**Subcellular compartment assignments of proteins in human HCT116 colon cancer cells [1-331 of 663]**

Human HCT116 colorectal carcinoma cells were separated into cytoplasmic, nuclear and nucleolar fractions, and proteins were quantified by SILAC mass spectrometry. Each protein was assigned to the compartment where it was mainly found. The wider study also treated cells with etoposide, a topoisomerase II poison that causes DNA double-strand breaks, to follow how proteins move between compartments after DNA damage.

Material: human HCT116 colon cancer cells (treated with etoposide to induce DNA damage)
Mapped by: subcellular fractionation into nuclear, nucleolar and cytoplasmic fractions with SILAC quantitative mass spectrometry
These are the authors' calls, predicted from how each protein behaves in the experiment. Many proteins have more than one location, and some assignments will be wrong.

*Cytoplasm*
ABCE1; ABHD10: annotated in UniProt as mitochondrion; ACAT1: annotated in UniProt as mitochondrion; ACLY; ACO1; ACO2: annotated in UniProt as mitochondrion; ACOT7; ACTC1/ACTG2/ACTA1/…; ACTG1; ACTR1A/ACTR1B; AHCY; AHSA1; AIMP1; AK1; AKAP12; AKR1B1; ALDH18A1: annotated in UniProt as mitochondrion; ANXA1; ANXA3.
ANXA4: annotated in UniProt as zymogen granule membrane; ANXA5; AP2B1: annotated in UniProt as cell membrane and membrane; AP3D1; AP3S1; APRT; ARCN1; ARF6; ARHGDIA; ARPC4; ASPH: annotated in UniProt as endoplasmic reticulum and sarcoplasmic reticulum membrane; ATP2A2: annotated in UniProt as endoplasmic reticulum and sarcoplasmic reticulum membrane; ATP5F1A: annotated in UniProt as mitochondrion and cell membrane; ATP5F1B: annotated in UniProt as mitochondrion; ATP5F1C: annotated in UniProt as mitochondrion; ATP5F1D: annotated in UniProt as mitochondrion; ATP5ME: annotated in UniProt as mitochondrion; ATP5MG: annotated in UniProt as mitochondrion; ATP5PB: annotated in UniProt as mitochondrion.
ATP5PD: annotated in UniProt as mitochondrion; ATP5PO: annotated in UniProt as mitochondrion; BYSL; BZW1; CA2; CALR; CALU: annotated in UniProt as endoplasmic reticulum and Golgi; CANX: annotated in UniProt as endoplasmic reticulum and mitochondrion; CCT2; CCT3; CCT4; CCT6A; CCT7; CCT8; CDC37; CHCHD3; CISD1: annotated in UniProt as mitochondrion; CLTC; COPA.
COPB1; COPB2; COPG1; COPS3; COPZ1; CORO1C; CPNE3; CPOX: annotated in UniProt as mitochondrion; CS: annotated in UniProt as mitochondrion; CTNNA1; CTSD: annotated in UniProt as lysosome and melanosome; CYC1: annotated in UniProt as mitochondrion; DAD1: annotated in UniProt as endoplasmic reticulum; DARS1; DBN1; DCTN2; DDOST: annotated in UniProt as endoplasmic reticulum; DDX6; DLAT: annotated in UniProt as mitochondrion.
DPP3; DSP; DSTN; DYNC1H1; EBP; ECH1: annotated in UniProt as mitochondrion and peroxisome; ECI1: annotated in UniProt as mitochondrion; EEF1A1; EEF1B2; EIF1; EIF2S2; EIF3A; EIF3B; EIF3C/EIF3CL; EIF3D; EIF3E; EIF3F; EIF3I; EIF4A1.
EIF4A3; EIF4G1; EIF5; ENO3; EPPK1; EPRS1; ERLIN2/ERLIN1: annotated in UniProt as endoplasmic reticulum; ERP29: annotated in UniProt as endoplasmic reticulum and melanosome; ESD; ETF1; ETFA: annotated in UniProt as mitochondrion; ETFB: annotated in UniProt as mitochondrion; EZR; FABP5; FAM3C; FARSA; FARSB; FH; FKBP2: annotated in UniProt as endoplasmic reticulum.
FKBP4; FSCN1; G6PD; GAPDH; GARS1; GART; GCLM; GCN1; GCSH: annotated in UniProt as mitochondrion; GDI1; GDI2; GFPT1; GFUS; GLO1; GLUD1/GLUD2: annotated in UniProt as mitochondrion and endoplasmic reticulum; GOT2: annotated in UniProt as mitochondrion and cell membrane; GPI; GRPEL1: annotated in UniProt as mitochondrion; GSTO1.
GSTP1; HADHA: annotated in UniProt as mitochondrion; HADHB: annotated in UniProt as mitochondrion and endoplasmic reticulum; HARS1; HDGF; HEL-S-72; HPRT1; HSD17B10: annotated in UniProt as mitochondrion; HSD17B12: annotated in UniProt as endoplasmic reticulum; HSP90AA1; HSP90AB1; HSPA4; HSPA9; HSPB1; HSPD1: annotated in UniProt as mitochondrion; HSPE1: annotated in UniProt as mitochondrion; HYOU1: annotated in UniProt as endoplasmic reticulum; IARS1; IDE.
IDH1; IDH3A: annotated in UniProt as mitochondrion; IDI1: annotated in UniProt as peroxisome; IGF2BP2; IL18; IMMT: annotated in UniProt as mitochondrion; IMPA1; IPO9; ISOC1; ITGB1: annotated in UniProt as cell membrane and cell projection; JUP; KARS1; KRT18; LARS1; LASP1; LDHA; LDHB; LETM1: annotated in UniProt as mitochondrion; LGALS1.
LONP1: annotated in UniProt as mitochondrion; MAPRE1; MARS1; MDH1; MDH2: annotated in UniProt as mitochondrion; ME1; METAP1; METAP2; MIF; MOGS: annotated in UniProt as endoplasmic reticulum; MRPL12: annotated in UniProt as mitochondrion; MSN; MT-CO2: annotated in UniProt as mitochondrion; MTHFD1; MTHFD2: annotated in UniProt as mitochondrion; MYH10: annotated in UniProt as cell projection and lamellipodium; MYO1A; MYO1C; NAA50.
NACA; NARS1; NAXE: annotated in UniProt as mitochondrion and secreted; NDUFS3: annotated in UniProt as mitochondrion; NHERF1; NLN; NPEPPS; NQO1; NUDC; OAT: annotated in UniProt as mitochondrion; OGDH: annotated in UniProt as mitochondrion and nucleus; OLA1; P4HB: annotated in UniProt as endoplasmic reticulum and melanosome; PABPC1; PAFAH1B2; PAICS; PCMT1; PDHA1/PDHA2: annotated in UniProt as mitochondrion; PDIA3: annotated in UniProt as endoplasmic reticulum and melanosome.
PDIA4: annotated in UniProt as endoplasmic reticulum and melanosome; PDIA6: annotated in UniProt as endoplasmic reticulum and cell membrane; PFDN2; PFDN4; PFKP; PFN1; PFN2; PGAM1; PGK2; PHGDH; PKM; PLIN3; PMPCA: annotated in UniProt as mitochondrion; PPA1; PPA2: annotated in UniProt as mitochondrion; PPIB: annotated in UniProt as virion and endoplasmic reticulum; PRDX2; PRDX5; PRDX6.
PREP; PRMT5; PSMA6; PSMA7; PSMB2; PSMB6; PSMC2; PSMD12; PSMD6; PSME1; PSMF1; PTGES2; PTGR1; PUM3: annotated in UniProt as nucleus and nucleolus; QARS1; QDPR; RAB11B/RAB11A; RAB1B/RAB1C; RAB21.
RAB35; RAB7A; RACK1; RARS1; RDX; RNH1; RPL10A; RPL12; RPL13; RPL13A; RPL14; RPL18; RPL18A; RPL19; RPL21; RPL22; RPL24; RPL26/RPL26L1; RPL27.
RPL27A; RPL28; RPL31; RPL32; RPL34; RPL35A; RPL36A; RPL37A; RPL38; RPL4; RPL5; RPL6; RPL7L1; RPL8; RPL9; RPLP0/RPLP0P6; RPLP2; RPN1: annotated in UniProt as endoplasmic reticulum and melanosome; RPN2: annotated in UniProt as endoplasmic reticulum.
RPS10/RPS10P5; RPS11; RPS12; RPS13; RPS14; RPS15A; RPS16; RPS17; RPS18; RPS20; RPS23; RPS25; RPS26/RPS26P11; RPS3; RPS4X; RPS5; RPS8; RPS9; RRBP1: annotated in UniProt as endoplasmic reticulum.
RRM1; RRM2; RSL1D1: annotated in UniProt as nucleus and nucleolus; SAR1A; SARS1; SDF2L1: annotated in UniProt as endoplasmic reticulum; SEC22B: annotated in UniProt as endoplasmic reticulum and Golgi; SEC23A; SEC23B; SEC24C; SERPINH1: annotated in UniProt as endoplasmic reticulum; SFN; SHMT2; SLC25A11: annotated in UniProt as mitochondrion; SLC25A3: annotated in UniProt as mitochondrion; SLC25A6: annotated in UniProt as mitochondrion and membrane; SPCS3: annotated in UniProt as endoplasmic reticulum; SRP14; SRP9.
SRXN1; SSR1: annotated in UniProt as endoplasmic reticulum; SSR4: annotated in UniProt as endoplasmic reticulum; ST13/ST13P4/ST13P5; SURF4: annotated in UniProt as endoplasmic reticulum and Golgi; TALDO1; TARS1; TAX1BP3.

The nucleolar proteins are mostly ribosome biogenesis factors, such as the U3 snoRNP components IMP4 and UTP3, the box C/D protein NOP58, the RNA polymerase I subunit POLR1E and the helicase DDX21. The scheme has no separate mitochondrial fraction, so mitochondrial proteins such as ATP5PD fall under cytoplasm.